== Proteome of mitochondria isolated from wild-type cultured human cells (rows 1–187 of 3369) ==

Mitochondria were isolated from unmodified human cultured cells that serve as the parental control in a study of OCIAD1, a poorly characterized mitochondrial membrane protein thought to influence peroxisomal and mitochondrial lipid metabolism. Proteins were recovered after lipid extraction and digested with trypsin for label-free quantification. The cell line is not named in the study description.

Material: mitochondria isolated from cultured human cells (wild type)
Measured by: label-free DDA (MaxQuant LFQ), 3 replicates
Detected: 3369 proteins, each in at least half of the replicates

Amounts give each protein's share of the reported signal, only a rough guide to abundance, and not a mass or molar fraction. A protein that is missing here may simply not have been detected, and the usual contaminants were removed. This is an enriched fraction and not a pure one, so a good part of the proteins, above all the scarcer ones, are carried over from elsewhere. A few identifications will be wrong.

symbol	protein_name	share (%)	usual_location
HSPD1	60 kDa heat shock protein, mitochondrial	2.1	mitochondrion
MDH2	Malate dehydrogenase, mitochondrial	2	mitochondrion
ATP5F1B	ATP synthase F(1) complex subunit beta, mitochondrial	1.5	mitochondrion
ATP5F1A	ATP synthase F(1) complex subunit alpha, mitochondrial	1.4	mitochondrion and cell membrane
ACTG1	Actin, cytoplasmic 2	0.9	cytoplasm and cytoskeleton
MRPL12	Large ribosomal subunit protein bL12m	0.88	mitochondrion
H2AC20/H2AC18	Histone H2A type 2-C	0.88	nucleus and chromosome
GOT2	Aspartate aminotransferase, mitochondrial	0.82	mitochondrion and cell membrane
PHB2	Prohibitin-2	0.81	mitochondrion and cytoplasm
HSPE1	10 kDa heat shock protein, mitochondrial	0.8	mitochondrion
HSPA9	Stress-70 protein, mitochondrial	0.78	mitochondrion and nucleus
PHB1	Prohibitin 1	0.78	mitochondrion and nucleus
VDAC1	Non-selective voltage-gated ion channel VDAC1	0.75	mitochondrion and cell membrane
HSP90B1	Endoplasmin	0.68	endoplasmic reticulum and sarcoplasmic reticulum lumen
ATP5PO	ATP synthase peripheral stalk subunit OSCP, mitochondrial	0.63	mitochondrion
C1QBP	Complement component 1 Q subcomponent-binding protein, mitochondrial	0.63	mitochondrion and nucleus
EEF1A1/EEF1A1P5	Elongation factor 1-alpha 1	0.62	cytoplasm and nucleus
H2BC14/H2BC15/H2BC9/…	Histone H2B type 1-M	0.6	nucleus and chromosome
VDAC2	Non-selective voltage-gated ion channel VDAC2	0.59	mitochondrion and membrane
PRDX3	Thioredoxin-dependent peroxide reductase, mitochondrial	0.58	mitochondrion and cytoplasm
SLC25A3	Solute carrier family 25 member 3	0.55	mitochondrion
GAPDH	Glyceraldehyde-3-phosphate dehydrogenase	0.55	cytoplasm and cytosol
SHMT2	Serine hydroxymethyltransferase, mitochondrial	0.52	mitochondrion and cytoplasm
HSPA5	Endoplasmic reticulum chaperone BiP	0.48	endoplasmic reticulum and melanosome
COX5A	Cytochrome c oxidase subunit 5A, mitochondrial	0.46	mitochondrion
OAT	Ornithine aminotransferase, mitochondrial	0.44	mitochondrion
LRPPRC	Leucine-rich PPR motif-containing protein, mitochondrial	0.43	mitochondrion and nucleus
CALR	Calreticulin	0.43	endoplasmic reticulum and cytoplasm
TUFM	Elongation factor Tu, mitochondrial	0.42	mitochondrion
COX5B	Cytochrome c oxidase subunit 5B, mitochondrial	0.42	mitochondrion
ECHS1	Enoyl-CoA hydratase, mitochondrial	0.42	mitochondrion
ATP5PD	ATP synthase peripheral stalk subunit d, mitochondrial	0.41	mitochondrion
SLC25A5	ADP/ATP translocase 2	0.4	mitochondrion and membrane
CS	Citrate synthase, mitochondrial	0.4	mitochondrion
PDIA6	Protein disulfide-isomerase A6	0.38	endoplasmic reticulum and cell membrane
COX4I1	Cytochrome c oxidase subunit 4 isoform 1, mitochondrial	0.37	mitochondrion
SLC25A6	ADP/ATP translocase 3	0.36	mitochondrion and membrane
SERPINH1	Serpin H1	0.36	endoplasmic reticulum
SDHA	Succinate dehydrogenase [ubiquinone] flavoprotein subunit, mitochondrial	0.36	mitochondrion
ALDH18A1	Delta-1-pyrroline-5-carboxylate synthase	0.35	mitochondrion
UQCRH/UQCRHL	Cytochrome b-c1 complex subunit 6, mitochondrial	0.35	mitochondrion
GANAB	Neutral alpha-glucosidase AB	0.34	endoplasmic reticulum and Golgi
LRRC59	Leucine-rich repeat-containing protein 59	0.34	microsome membrane and endoplasmic reticulum
HSD17B10	3-hydroxyacyl-CoA dehydrogenase type-2	0.34	mitochondrion
PKM	Pyruvate kinase PKM	0.34	cytoplasm and nucleus
SLC25A11	Mitochondrial 2-oxoglutarate/malate carrier protein	0.32	mitochondrion
H3C15	Histone H3.2	0.32	nucleus and chromosome
COX6B1	Cytochrome c oxidase subunit 6B1	0.31	mitochondrion
IMMT	MICOS complex subunit MIC60	0.31	mitochondrion
GNB1	Guanine nucleotide-binding protein G(I)/G(S)/G(T) subunit beta-1	0.3	
PDIA3	Protein disulfide-isomerase A3	0.3	endoplasmic reticulum and melanosome
ATP5PB	ATP synthase peripheral stalk subunit b, mitochondrial	0.3	mitochondrion
PRDX1	Peroxiredoxin-1	0.29	cytoplasm and melanosome
NDUFA5	NADH dehydrogenase [ubiquinone] 1 alpha subcomplex subunit 5	0.29	mitochondrion
STOML2	Stomatin-like protein 2, mitochondrial	0.28	cell membrane and mitochondrion
NDUFA8	NADH dehydrogenase [ubiquinone] 1 alpha subcomplex subunit 8	0.28	mitochondrion
ACAT1	Acetyl-CoA acetyltransferase, mitochondrial	0.28	mitochondrion
ATP5ME	ATP synthase F(0) complex subunit e, mitochondrial	0.26	mitochondrion
ATP5F1D	ATP synthase F(1) complex subunit delta, mitochondrial	0.26	mitochondrion
TUBB4B	Tubulin beta-4B chain	0.25	cytoplasm and cytoskeleton
ANXA2/ANXA2P2	Annexin A2	0.25	secreted and extracellular space
ATAD3A	ATPase family AAA domain-containing protein 3A	0.25	mitochondrion
RPL7	Large ribosomal subunit protein uL30	0.25	cytoplasm
MYL6	Myosin light polypeptide 6	0.25	
TRAP1	Heat shock protein 75 kDa, mitochondrial	0.24	mitochondrion
CHCHD2	Coiled-coil-helix-coiled-coil-helix domain-containing protein 2	0.24	nucleus and mitochondrion
CKAP4	Cytoskeleton-associated protein 4	0.24	endoplasmic reticulum and cell membrane
RPLP1	Large ribosomal subunit protein P1	0.23	
ATP5F1C	ATP synthase F(1) complex subunit gamma, mitochondrial	0.23	mitochondrion
GLUD1/GLUD2	Glutamate dehydrogenase 1, mitochondrial	0.22	mitochondrion and endoplasmic reticulum
UQCRC1	Cytochrome b-c1 complex subunit 1, mitochondrial	0.22	mitochondrion
H1-4	Histone H1.4	0.22	nucleus and chromosome
HADHB	Trifunctional enzyme subunit beta, mitochondrial	0.22	mitochondrion and endoplasmic reticulum
P4HB	Protein disulfide-isomerase	0.22	endoplasmic reticulum and melanosome
ETFA	Electron transfer flavoprotein subunit alpha, mitochondrial	0.22	mitochondrion
COX6A1	Cytochrome c oxidase subunit 6A1, mitochondrial	0.22	mitochondrion
MYH9	Myosin-9	0.21	cytoplasm and cytoskeleton
H4C1	Histone H4	0.21	nucleus and chromosome
COX7A2	Cytochrome c oxidase subunit 7A2, mitochondrial	0.21	mitochondrion
RPS6	Small ribosomal subunit protein eS6	0.21	cytoplasm and nucleus
PPIF	Peptidyl-prolyl cis-trans isomerase F, mitochondrial	0.21	mitochondrion
MYO1C	Unconventional myosin-Ic	0.21	cytoplasm and nucleus
ATP5MF	ATP synthase F(0) complex subunit f, mitochondrial	0.2	mitochondrion
UQCRC2	Cytochrome b-c1 complex subunit 2, mitochondrial	0.2	mitochondrion
CYB5B	Cytochrome b5 type B	0.2	mitochondrion
HSD17B4	Peroxisomal multifunctional enzyme type 2	0.2	peroxisome
HADHA	Trifunctional enzyme subunit alpha, mitochondrial	0.2	mitochondrion
CANX	Calnexin	0.2	endoplasmic reticulum and mitochondrion
ACADSB	Short/branched chain specific acyl-CoA dehydrogenase, mitochondrial	0.2	mitochondrion
IDH3B	Isocitrate dehydrogenase [NAD] subunit beta, mitochondrial	0.19	mitochondrion
TUBA1B/TUBA4A	Tubulin alpha-1B chain	0.19	cytoplasm and cytoskeleton
RPSA/RPSA2	Small ribosomal subunit protein uS2	0.19	cell membrane and cytoplasm
CALM3/CALM2/CALM1	Calmodulin-3	0.19	cytoplasm and cytoskeleton
EEF2	Elongation factor 2	0.19	cytoplasm and nucleus
PDHB	Pyruvate dehydrogenase E1 component subunit beta, mitochondrial	0.19	mitochondrion
TACO1	Translational activator of cytochrome c oxidase 1	0.19	mitochondrion
TXNDC5	Thioredoxin domain-containing protein 5	0.18	endoplasmic reticulum
RPS5	Small ribosomal subunit protein uS7	0.18	cytoplasm and nucleus
ACO2	Aconitate hydratase, mitochondrial	0.18	mitochondrion
AK2	Adenylate kinase 2, mitochondrial	0.18	mitochondrion
TOMM40	Mitochondrial import receptor subunit TOM40 homolog	0.18	mitochondrion
VDAC3	Non-selective voltage-gated ion channel VDAC3	0.18	mitochondrion and membrane
PRKCSH	Glucosidase 2 subunit beta	0.18	endoplasmic reticulum
ATP5MG	ATP synthase F(0) complex subunit g, mitochondrial	0.18	mitochondrion
ALDOA	Fructose-bisphosphate aldolase A	0.18	cytoplasm and myofibril
GNB2	Guanine nucleotide-binding protein G(I)/G(S)/G(T) subunit beta-2	0.18	cytoplasm and perinuclear region
ETFB	Electron transfer flavoprotein subunit beta	0.17	mitochondrion
ATP1A1	Sodium/potassium-transporting ATPase subunit alpha-1	0.17	cell membrane and basolateral cell membrane
IARS2	Isoleucine--tRNA ligase, mitochondrial	0.17	mitochondrion
MYH10	Myosin-10	0.17	cell projection and lamellipodium
AIFM1	Apoptosis-inducing factor 1, mitochondrial	0.17	mitochondrion and cytoplasm
TIMM13	Mitochondrial import inner membrane translocase subunit Tim13	0.17	mitochondrion
PMPCA	Mitochondrial-processing peptidase subunit alpha	0.17	mitochondrion
COX6C	Cytochrome c oxidase subunit 6C	0.17	mitochondrion
CSE1L	Exportin-2	0.16	cytoplasm and nucleus
EZR	Ezrin	0.16	apical cell membrane and cell projection
RPL4	Large ribosomal subunit protein uL4	0.16	cytoplasm
DLAT	Dihydrolipoyllysine-residue acetyltransferase component of pyruvate dehydrogenase complex, mitochondrial	0.16	mitochondrion
H2AC6/H2AC25/H2AC4	Histone H2A type 1-C	0.16	nucleus and chromosome
HADH	Hydroxyacyl-coenzyme A dehydrogenase, mitochondrial	0.16	mitochondrion
MT-CO2	Cytochrome c oxidase subunit 2	0.15	mitochondrion
FH	Fumarate hydratase, mitochondrial	0.15	mitochondrion and cytoplasm
RPN1	Dolichyl-diphosphooligosaccharide--protein glycosyltransferase subunit 1	0.15	endoplasmic reticulum and melanosome
HSPA6	Heat shock 70 kDa protein 6	0.15	
PGAM5	Serine/threonine-protein phosphatase PGAM5, mitochondrial	0.15	mitochondrion
RPL27A	Large ribosomal subunit protein uL15	0.15	cytoplasm
PRDX4	Peroxiredoxin-4	0.15	cytoplasm and endoplasmic reticulum
ME2	NAD-dependent malic enzyme, mitochondrial	0.15	mitochondrion
CHCHD3	MICOS complex subunit MIC19	0.15	mitochondrion and cytoplasm
NDUFA13	NADH dehydrogenase [ubiquinone] 1 alpha subcomplex subunit 13	0.14	mitochondrion and nucleus
GPI	Glucose-6-phosphate isomerase	0.14	cytoplasm and secreted
NDUFB10	NADH dehydrogenase [ubiquinone] 1 beta subcomplex subunit 10	0.14	mitochondrion
NDUFS1	NADH-ubiquinone oxidoreductase 75 kDa subunit, mitochondrial	0.14	mitochondrion
SLIRP	SRA stem-loop-interacting RNA-binding protein, mitochondrial	0.14	mitochondrion and nucleus
NDUFA10	NADH dehydrogenase [ubiquinone] 1 alpha subcomplex subunit 10, mitochondrial	0.14	mitochondrion
RPL29	Large ribosomal subunit protein eL29	0.14	cytoplasm
ATP5MK	ATP synthase F(0) complex subunit k, mitochondrial	0.14	mitochondrion
TIMM50	Mitochondrial import inner membrane translocase subunit TIM50	0.14	mitochondrion and nucleus
HSPA1A/HSPA1B	Heat shock 70 kDa protein 1A	0.14	cytoplasm and nucleus
CKMT1A	Creatine kinase U-type, mitochondrial	0.14	mitochondrion
TOMM20	Mitochondrial import receptor subunit TOM20 homolog	0.14	mitochondrion
RPL7A	Large ribosomal subunit protein eL8	0.14	cytoplasm
UQCRB	Cytochrome b-c1 complex subunit 7	0.14	mitochondrion
PITRM1	Presequence protease, mitochondrial	0.14	mitochondrion
RPL8	Large ribosomal subunit protein uL2	0.13	cytoplasm
CTNNA1	Catenin alpha-1	0.13	cytoplasm and cytoskeleton
SFXN1	Sideroflexin-1	0.13	mitochondrion
EIF3I	Eukaryotic translation initiation factor 3 subunit I	0.13	cytoplasm
H1-2	Histone H1.2	0.13	nucleus and chromosome
RPL22	Large ribosomal subunit protein eL22	0.13	cytoplasm
HACD3	Very-long-chain (3R)-3-hydroxyacyl-CoA dehydratase 3	0.13	endoplasmic reticulum
IDH3A	Isocitrate dehydrogenase [NAD] subunit alpha, mitochondrial	0.13	mitochondrion
SDHB	Succinate dehydrogenase [ubiquinone] iron-sulfur subunit, mitochondrial	0.13	mitochondrion
HINT2	Adenosine 5'-monophosphoramidase HINT2	0.13	mitochondrion
MTHFD1L	Monofunctional C1-tetrahydrofolate synthase, mitochondrial	0.13	mitochondrion
MRPL50	Large ribosomal subunit protein mL50	0.13	mitochondrion
RPS18	Small ribosomal subunit protein uS13	0.12	cytoplasm
SFXN3	Sideroflexin-3	0.12	mitochondrion
PRDX5	Peroxiredoxin-5, mitochondrial	0.12	mitochondrion and cytoplasm
TRIM4	E3 ubiquitin-protein ligase TRIM4	0.12	cytoplasm
PPIB	Peptidyl-prolyl cis-trans isomerase B	0.12	virion and endoplasmic reticulum
GATD3	Glutamine amidotransferase-like class 1 domain-containing protein 3, mitochondrial	0.12	mitochondrion
COA3	Cytochrome c oxidase assembly factor 3 homolog, mitochondrial	0.12	mitochondrion
NDUFV1	NADH dehydrogenase [ubiquinone] flavoprotein 1, mitochondrial	0.12	mitochondrion
ATP5PF	ATP synthase peripheral stalk subunit F6, mitochondrial	0.12	mitochondrion
RPL23	Large ribosomal subunit protein uL14	0.12	cytoplasm
NDUFS3	NADH dehydrogenase [ubiquinone] iron-sulfur protein 3, mitochondrial	0.12	mitochondrion
ECH1	Delta(3,5)-Delta(2,4)-dienoyl-CoA isomerase, mitochondrial	0.12	mitochondrion and peroxisome
CYC1	Cytochrome c1, heme protein, mitochondrial	0.12	mitochondrion
RPL32	Large ribosomal subunit protein eL32	0.11	cytoplasm
LONP1	Lon protease homolog, mitochondrial	0.11	mitochondrion
RPL11	Large ribosomal subunit protein uL5	0.11	nucleus and nucleolus
SYNE2	Nesprin-2	0.11	nucleus and sarcoplasmic reticulum membrane
RPL17	Large ribosomal subunit protein uL22	0.11	cytoplasm
SCO1	Protein SCO1 homolog, mitochondrial	0.11	mitochondrion
HSP90AB1	Heat shock protein HSP 90-beta	0.11	cytoplasm and melanosome
RAP1B/RAP1BL	Ras-related protein Rap-1b	0.11	cell membrane and cytoplasm
COX7C	Cytochrome c oxidase subunit 7C, mitochondrial	0.11	mitochondrion
RPS20	Small ribosomal subunit protein uS10	0.11	cytoplasm
TRNT1	CCA tRNA nucleotidyltransferase 1, mitochondrial	0.11	mitochondrion and cytoplasm
GRSF1	G-rich sequence factor 1	0.11	mitochondrion and cytoplasm
PDIA4	Protein disulfide-isomerase A4	0.11	endoplasmic reticulum and melanosome
H2BC21/H2BC3/H2BC17	Histone H2B type 2-E	0.11	nucleus and chromosome
RPS8	Small ribosomal subunit protein eS8	0.11	cytoplasm and membrane
CALU	Calumenin	0.1	endoplasmic reticulum and Golgi
RPL21	Large ribosomal subunit protein eL21	0.1	cytoplasm and cytosol
PMPCB	Mitochondrial-processing peptidase subunit beta	0.1	mitochondrion

The matrix chaperones HSPD1, HSPE1 and HSPA9, the TCA enzyme MDH2, ATP synthase subunits, prohibitins, VDACs and cytochrome c oxidase subunits dominate, confirming strong mitochondrial enrichment. Endoplasmic reticulum proteins (HSP90B1, HSPA5, CALR, PDIA6), histones and actin also rank high, so this is a crude fraction carrying ER membranes and some nuclear material.